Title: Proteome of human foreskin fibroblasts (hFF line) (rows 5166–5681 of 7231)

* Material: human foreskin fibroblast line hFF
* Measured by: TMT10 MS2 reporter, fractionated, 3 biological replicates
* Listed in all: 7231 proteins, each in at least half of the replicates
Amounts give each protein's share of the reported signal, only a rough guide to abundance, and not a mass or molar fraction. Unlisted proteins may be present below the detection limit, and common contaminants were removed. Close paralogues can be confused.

5166. PIP5K1A [24 ppm]
5167. SUOX [24 ppm]
5168. ARL8B [24 ppm]
5169. TSSC4 [24 ppm]
5170. SLC41A3/SLC41A1/SLC41A2 [24 ppm]
5171. COMMD10 [24 ppm]
5172. UXS1 [24 ppm]
5173. QTRT1 [24 ppm]
5174. RPL22L1 [24 ppm]
5175. ASAP3 [24 ppm]
5176. RELB [24 ppm]
5177. MOB2 [24 ppm]
5178. ABCB7 [24 ppm]
5179. POLG [24 ppm]
5180. ARMT1 [24 ppm]
5181. DENND1A [24 ppm]
5182. MRPL57 [24 ppm]
5183. DTWD1 [24 ppm]
5184. RPUSD3 [24 ppm]
5185. MYADM [24 ppm]
5186. ZFYVE26 [24 ppm]
5187. TMEM237 [24 ppm]
5188. RNF167 [24 ppm]
5189. SLC25A19 [24 ppm]
5190. RNF5 [24 ppm]
5191. SCO1 [24 ppm]
5192. DYNLL2 [24 ppm]
5193. IFI35 [24 ppm]
5194. UBAC2 [24 ppm]
5195. TAF10 [24 ppm]
5196. TTF1 [24 ppm]
5197. TUFT1 [24 ppm]
5198. CLNS1A [24 ppm]
5199. INTS11 [24 ppm]
5200. MBTD1 [24 ppm]
5201. WDCP [24 ppm]
5202. TMEM131 [24 ppm]
5203. MEN1 [24 ppm]
5204. FBXL19 [24 ppm]
5205. AP4S1 [24 ppm]
5206. ALKBH8 [24 ppm]
5207. BDH1 [23 ppm]
5208. GPCPD1 [23 ppm]
5209. NPM3 [23 ppm]
5210. POMT1 [23 ppm]
5211. TOP3A [23 ppm]
5212. USP33 [23 ppm]
5213. CCDC127 [23 ppm]
5214. TMEM245 [23 ppm]
5215. UBR3 [23 ppm]
5216. CLEC16A [23 ppm]
5217. HYCC1 [23 ppm]
5218. DDX28 [23 ppm]
5219. FOSB [23 ppm]
5220. PET100 [23 ppm]
5221. MED8 [23 ppm]
5222. FKRP [23 ppm]
5223. HAPLN1 [23 ppm]
5224. BAD [23 ppm]
5225. MRPL22 [23 ppm]
5226. PTDSS2 [23 ppm]
5227. SPC24 [23 ppm]
5228. PAXIP1 [23 ppm]
5229. WLS [23 ppm]
5230. KIF13B [23 ppm]
5231. MIS12 [23 ppm]
5232. TSPYL5 [23 ppm]
5233. RTN3 [23 ppm]
5234. PRMT9 [23 ppm]
5235. STARD13 [23 ppm]
5236. RMND1 [23 ppm]
5237. NAXD [23 ppm]
5238. TAX1BP3 [23 ppm]
5239. PLAT [23 ppm]
5240. NR2C2 [23 ppm]
5241. SUMO2 [23 ppm]
5242. PCLAF [23 ppm]
5243. PLD3 [23 ppm]
5244. COQ3 [23 ppm]
5245. SNIP1 [23 ppm]
5246. PEX3 [23 ppm]
5247. TXNIP [23 ppm]
5248. HMG20B [23 ppm]
5249. COMMD6 [23 ppm]
5250. CBLL1 [23 ppm]
5251. TRAPPC10 [23 ppm]
5252. PCCB [23 ppm]
5253. RNF185 [23 ppm]
5254. FADD [23 ppm]
5255. MLPH [23 ppm]
5256. CDK2AP1/CDK2AP2 [23 ppm]
5257. SP110 [23 ppm]
5258. KIF22 [23 ppm]
5259. DHODH [23 ppm]
5260. UBE2E3/UBE2E2 [23 ppm]
5261. DCUN1D3 [23 ppm]
5262. WNK3 [23 ppm]
5263. SNRPD1 [23 ppm]
5264. GCAT [23 ppm]
5265. COG2 [23 ppm]
5266. EXOSC5 [23 ppm]
5267. ICAM5 [23 ppm]
5268. KAT14 [23 ppm]
5269. SUMO3 [23 ppm]
5270. ZWILCH [23 ppm]
5271. YIPF3 [23 ppm]
5272. ZNF143 [23 ppm]
5273. SHKBP1 [23 ppm]
5274. BRMS1L [23 ppm]
5275. YIF1A [23 ppm]
5276. UBL7 [23 ppm]
5277. SORL1 [23 ppm]
5278. FKBPL [23 ppm]
5279. ECD [23 ppm]
5280. MLLT1 [23 ppm]
5281. POLB [23 ppm]
5282. CCDC71L [22 ppm]
5283. SPCS1 [22 ppm]
5284. SARDH [22 ppm]
5285. FAM168A [22 ppm]
5286. B4GALT4 [22 ppm]
5287. TRIM5 [22 ppm]
5288. ARHGAP24 [22 ppm]
5289. ZFAND1 [22 ppm]
5290. NSUN4 [22 ppm]
5291. VSIR [22 ppm]
5292. CDK7 [22 ppm]
5293. ATP2B3 [22 ppm]
5294. HPS5 [22 ppm]
5295. MAZ [22 ppm]
5296. DNASE2 [22 ppm]
5297. LRP2 [22 ppm]
5298. PODN [22 ppm]
5299. AAGAB [22 ppm]
5300. GPN1 [22 ppm]
5301. AAR2 [22 ppm]
5302. TLE5 [22 ppm]
5303. ATP6AP2 [22 ppm]
5304. MTMR14 [22 ppm]
5305. STX3 [22 ppm]
5306. ERI3 [22 ppm]
5307. XPNPEP3 [22 ppm]
5308. TRAF3IP2 [22 ppm]
5309. SPNS1 [22 ppm]
5310. JAG1 [22 ppm]
5311. ARID4A [22 ppm]
5312. PIN4 [22 ppm]
5313. SRXN1 [22 ppm]
5314. CPNE2 [22 ppm]
5315. TCEAL1 [22 ppm]
5316. MARS2 [22 ppm]
5317. FASTKD2 [22 ppm]
5318. LGALS8 [22 ppm]
5319. SETD1A [22 ppm]
5320. SECISBP2L [22 ppm]
5321. DNAAF2 [22 ppm]
5322. TRIM3 [22 ppm]
5323. CDK2 [22 ppm]
5324. SKA1 [22 ppm]
5325. DNAJC16 [22 ppm]
5326. FAM83G [22 ppm]
5327. RNPS1 [22 ppm]
5328. MRPL18 [22 ppm]
5329. CDA [22 ppm]
5330. FAM83H [22 ppm]
5331. BST1 [22 ppm]
5332. NSMAF [22 ppm]
5333. RTEL1 [22 ppm]
5334. JADE2 [22 ppm]
5335. ZSWIM9 [22 ppm]
5336. SAMD9 [22 ppm]
5337. MIER1 [22 ppm]
5338. ANAPC16 [22 ppm]
5339. SAMD1 [22 ppm]
5340. WWP2 [22 ppm]
5341. GMIP [22 ppm]
5342. TRIM65 [22 ppm]
5343. TMCO1 [22 ppm]
5344. ZBTB8OS [22 ppm]
5345. ASPM [22 ppm]
5346. GAB2 [22 ppm]
5347. BRD3 [22 ppm]
5348. EAF1 [22 ppm]
5349. CES1 [22 ppm]
5350. ABCC5 [22 ppm]
5351. COMMD8 [22 ppm]
5352. KANSL3 [22 ppm]
5353. FRA10AC1 [22 ppm]
5354. CXorf38 [22 ppm]
5355. REL [22 ppm]
5356. GALNT6 [22 ppm]
5357. PRMT7 [22 ppm]
5358. PRPF40B [21 ppm]
5359. ENDOD1 [21 ppm]
5360. CLCN7 [21 ppm]
5361. TAMM41 [21 ppm]
5362. RWDD4 [21 ppm]
5363. MELK [21 ppm]
5364. MRTFA [21 ppm]
5365. PAPOLG [21 ppm]
5366. TNFRSF1A [21 ppm]
5367. PHRF1 [21 ppm]
5368. VARS2 [21 ppm]
5369. KHDC4 [21 ppm]
5370. CDC20 [21 ppm]
5371. PDZD4 [21 ppm]
5372. BBS2 [21 ppm]
5373. TIMELESS [21 ppm]
5374. TXNL4B [21 ppm]
5375. TMEM38B [21 ppm]
5376. PRXL2B [21 ppm]
5377. ERMP1 [21 ppm]
5378. GTF2A1 [21 ppm]
5379. MCCC1 [21 ppm]
5380. RLIG1 [21 ppm]
5381. LGALS3BP [21 ppm]
5382. ACYP2 [21 ppm]
5383. SGCB [21 ppm]
5384. TBCK [21 ppm]
5385. C5orf22 [21 ppm]
5386. OSBPL10 [21 ppm]
5387. MRPL19 [21 ppm]
5388. SIK3 [21 ppm]
5389. EIF4E3 [21 ppm]
5390. IFT25 [21 ppm]
5391. BORCS6 [21 ppm]
5392. POLE3 [21 ppm]
5393. CIZ1 [21 ppm]
5394. RXRB [21 ppm]
5395. PISD [21 ppm]
5396. CCDC167 [21 ppm]
5397. ACBD6 [21 ppm]
5398. ZNF579 [21 ppm]
5399. CHKB [21 ppm]
5400. ZFP36L2 [21 ppm]
5401. NXT1/NXT2 [21 ppm]
5402. RNF2 [21 ppm]
5403. GID8 [21 ppm]
5404. DENND2B [21 ppm]
5405. UBE2T [21 ppm]
5406. LRP4 [21 ppm]
5407. BUD23 [21 ppm]
5408. POLI [21 ppm]
5409. SGO2 [21 ppm]
5410. INTS5 [21 ppm]
5411. SCRN2 [21 ppm]
5412. COQ6 [21 ppm]
5413. TLK2 [21 ppm]
5414. GLI3 [21 ppm]
5415. PRIM1 [21 ppm]
5416. SELENOM [21 ppm]
5417. AGPAT3 [21 ppm]
5418. LMO4 [21 ppm]
5419. BCKDK [20 ppm]
5420. ZNRF2 [20 ppm]
5421. THOC3 [20 ppm]
5422. SDK2 [20 ppm]
5423. DGCR8 [20 ppm]
5424. C3orf38 [20 ppm]
5425. TMEM131L [20 ppm]
5426. INTS10 [20 ppm]
5427. DMD [20 ppm]
5428. SOX11 [20 ppm]
5429. ERI1 [20 ppm]
5430. PLA2G15 [20 ppm]
5431. PPP3CC [20 ppm]
5432. COBLL1 [20 ppm]
5433. PCYOX1L [20 ppm]
5434. DCUN1D4 [20 ppm]
5435. C2orf69 [20 ppm]
5436. NACC1 [20 ppm]
5437. TTC13 [20 ppm]
5438. RENBP [20 ppm]
5439. WDR53 [20 ppm]
5440. EAPP [20 ppm]
5441. SCARA3 [20 ppm]
5442. LRRC45 [20 ppm]
5443. RCHY1 [20 ppm]
5444. TSC22D4 [20 ppm]
5445. AFTPH [20 ppm]
5446. FARS2 [20 ppm]
5447. CD320 [20 ppm]
5448. NPAT [20 ppm]
5449. IBTK [20 ppm]
5450. CADM1 [20 ppm]
5451. MAN1A2 [20 ppm]
5452. PLEKHA6 [20 ppm]
5453. ZNF521 [20 ppm]
5454. RAB33B [20 ppm]
5455. TTI1 [20 ppm]
5456. TASOR [20 ppm]
5457. LRP6 [20 ppm]
5458. DMRTA1 [20 ppm]
5459. RANBP10 [20 ppm]
5460. MRPL27 [20 ppm]
5461. SMCR8 [20 ppm]
5462. Mgu [20 ppm]
5463. ARHGAP11A [20 ppm]
5464. KLF16 [20 ppm]
5465. APH1A [20 ppm]
5466. TTC9C [20 ppm]
5467. CNTLN [20 ppm]
5468. TEPSIN [20 ppm]
5469. CLTCL1 [20 ppm]
5470. FAM177A1 [20 ppm]
5471. CEBPD [20 ppm]
5472. UPF3A [20 ppm]
5473. CHPF2 [20 ppm]
5474. IQSEC2 [20 ppm]
5475. ZNHIT3 [20 ppm]
5476. DPP8 [20 ppm]
5477. THOC6 [20 ppm]
5478. CCNB2 [20 ppm]
5479. C2orf76 [20 ppm]
5480. SLX9 [20 ppm]
5481. PRPF38A [20 ppm]
5482. PPP2R2D [20 ppm]
5483. MEX3A [20 ppm]
5484. ZFPL1 [20 ppm]
5485. C18orf21 [20 ppm]
5486. TMEM160 [20 ppm]
5487. MIF4GD [20 ppm]
5488. GAR1 [20 ppm]
5489. RAB4A [20 ppm]
5490. CLDND1 [20 ppm]
5491. GAMT [20 ppm]
5492. GUSB [20 ppm]
5493. YPEL5 [20 ppm]
5494. CTNNA2 [19 ppm]
5495. SPINDOC [19 ppm]
5496. PTPN6 [19 ppm]
5497. ACAD8 [19 ppm]
5498. VWA1 [19 ppm]
5499. SFRP2 [19 ppm]
5500. LRCH4 [19 ppm]
5501. NIN [19 ppm]
5502. MARCHF7 [19 ppm]
5503. ATR [19 ppm]
5504. SLIT3 [19 ppm]
5505. OXSM [19 ppm]
5506. GGPS1 [19 ppm]
5507. SEZ6L2 [19 ppm]
5508. KIAA0319L [19 ppm]
5509. KANSL2 [19 ppm]
5510. RAB4B [19 ppm]
5511. BRPF3 [19 ppm]
5512. NDUFB8 [19 ppm]
5513. RPA3 [19 ppm]
5514. UBE2D3 [19 ppm]
5515. CEP44 [19 ppm]
5516. NFRKB [19 ppm]
5517. CD40 [19 ppm]
5518. MPP2 [19 ppm]
5519. RNF138 [19 ppm]
5520. PTS [19 ppm]
5521. ARL6IP6 [19 ppm]
5522. QPRT [19 ppm]
5523. NUDT15 [19 ppm]
5524. L2HGDH [19 ppm]
5525. ABHD17B [19 ppm]
5526. PHF2 [19 ppm]
5527. SREBF2 [19 ppm]
5528. TPRG1L [19 ppm]
5529. LZTS2 [19 ppm]
5530. PCBD2 [19 ppm]
5531. YJU2 [19 ppm]
5532. MRPL10 [19 ppm]
5533. TBP/TBPL2 [19 ppm]
5534. RALGAPB [19 ppm]
5535. PIGK [19 ppm]
5536. PRDM2 [19 ppm]
5537. TRPM4 [19 ppm]
5538. NEO1 [19 ppm]
5539. MRPL35 [19 ppm]
5540. RAB6B [19 ppm]
5541. POLR3E [19 ppm]
5542. TGS1 [19 ppm]
5543. CTU2 [19 ppm]
5544. TARBP1 [19 ppm]
5545. NDUFAB1 [19 ppm]
5546. AJUBA [19 ppm]
5547. TRIM27 [19 ppm]
5548. MEIS2 [19 ppm]
5549. FGGY [19 ppm]
5550. COQ8A [19 ppm]
5551. RPS6KB2 [19 ppm]
5552. GRPEL2 [19 ppm]
5553. ARHGAP23 [19 ppm]
5554. MTERF3 [19 ppm]
5555. FBXO38 [19 ppm]
5556. C19orf47 [19 ppm]
5557. KLHL21 [19 ppm]
5558. USP1 [19 ppm]
5559. RCOR3 [19 ppm]
5560. UBE2S [19 ppm]
5561. CCDC174 [19 ppm]
5562. UBE2A [19 ppm]
5563. TANGO6 [19 ppm]
5564. TPD52 [19 ppm]
5565. COPS8 [19 ppm]
5566. TRIM41 [19 ppm]
5567. BAZ2B [19 ppm]
5568. TOPBP1 [19 ppm]
5569. MGAT4B [19 ppm]
5570. CDC42EP5 [19 ppm]
5571. APOO [19 ppm]
5572. FBXO28 [19 ppm]
5573. GNPTAB [19 ppm]
5574. HSD17B7 [19 ppm]
5575. DDA1 [19 ppm]
5576. OVCA2 [19 ppm]
5577. CDCP1 [19 ppm]
5578. DMAC2 [19 ppm]
5579. NCOA2 [18 ppm]
5580. SF3B5 [18 ppm]
5581. TMUB1 [18 ppm]
5582. H2AC21 [18 ppm]
5583. POMK [18 ppm]
5584. RPS19BP1 [18 ppm]
5585. OGFOD3 [18 ppm]
5586. RPS27 [18 ppm]
5587. HAUS1 [18 ppm]
5588. ARL6 [18 ppm]
5589. TFAP4 [18 ppm]
5590. IRF2BP2 [18 ppm]
5591. TBC1D22A [18 ppm]
5592. REXO1 [18 ppm]
5593. FAM133B [18 ppm]
5594. UBL4A [18 ppm]
5595. CAB39L [18 ppm]
5596. CMTR2 [18 ppm]
5597. POLR3G [18 ppm]
5598. EXO1 [18 ppm]
5599. PDCD2L [18 ppm]
5600. MYL6B [18 ppm]
5601. ITGA7 [18 ppm]
5602. PCGF2 [18 ppm]
5603. PHC1 [18 ppm]
5604. MTHFS [18 ppm]
5605. CAMLG [18 ppm]
5606. TCF3 [18 ppm]
5607. GUF1 [18 ppm]
5608. BOD1 [18 ppm]
5609. ZNF207 [18 ppm]
5610. MEAF6 [18 ppm]
5611. RPAP1 [18 ppm]
5612. IBA57 [18 ppm]
5613. COL15A1 [18 ppm]
5614. TIMM29 [18 ppm]
5615. BRAF [18 ppm]
5616. MGST3 [18 ppm]
5617. C1D [18 ppm]
5618. IDH3G [18 ppm]
5619. PHLPP1 [18 ppm]
5620. CAV2 [18 ppm]
5621. BET1L [18 ppm]
5622. PPCDC [18 ppm]
5623. NKIRAS2 [18 ppm]
5624. RAB43 [18 ppm]
5625. KRAS [18 ppm]
5626. IPO13 [18 ppm]
5627. ARK2N [18 ppm]
5628. RSL24D1 [18 ppm]
5629. CHDH [18 ppm]
5630. RHOT1 [18 ppm]
5631. SEPHS1 [18 ppm]
5632. CAMK1 [18 ppm]
5633. GOLT1B [18 ppm]
5634. RAB11FIP2 [18 ppm]
5635. TMEM33 [18 ppm]
5636. STAMBPL1 [18 ppm]
5637. TMEM120A [18 ppm]
5638. DCP1A [18 ppm]
5639. ATG14 [18 ppm]
5640. DTX2 [18 ppm]
5641. CHTF18 [18 ppm]
5642. SNX11 [18 ppm]
5643. LSM3 [18 ppm]
5644. MGRN1 [18 ppm]
5645. OLFML3 [18 ppm]
5646. CCNB1 [18 ppm]
5647. AZI2 [18 ppm]
5648. ATP7A [18 ppm]
5649. TRAPPC1 [18 ppm]
5650. SLBP [18 ppm]
5651. ATP2A3 [18 ppm]
5652. RMND5A [18 ppm]
5653. ING5 [18 ppm]
5654. BLOC1S2 [18 ppm]
5655. TIMM23/TIMM23B [18 ppm]
5656. NSMCE1 [18 ppm]
5657. BRCA2 [18 ppm]
5658. KDM5A [18 ppm]
5659. RTN4IP1 [18 ppm]
5660. NUDT3 [18 ppm]
5661. INTS14 [18 ppm]
5662. CENPS [18 ppm]
5663. AURKB [18 ppm]
5664. TTC3 [18 ppm]
5665. MLLT10 [18 ppm]
5666. AMOT [17 ppm]
5667. ESS2 [17 ppm]
5668. SPATS2 [17 ppm]
5669. METTL5 [17 ppm]
5670. PSMG4 [17 ppm]
5671. PLCB4 [17 ppm]
5672. ARPP19 [17 ppm]
5673. ACE [17 ppm]
5674. MTURN [17 ppm]
5675. MAST1 [17 ppm]
5676. RNF113A [17 ppm]
5677. LIN9 [17 ppm]
5678. VAMP4 [17 ppm]
5679. IFNGR1 [17 ppm]
5680. CDCA8 [17 ppm]
5681. TERF1 [17 ppm]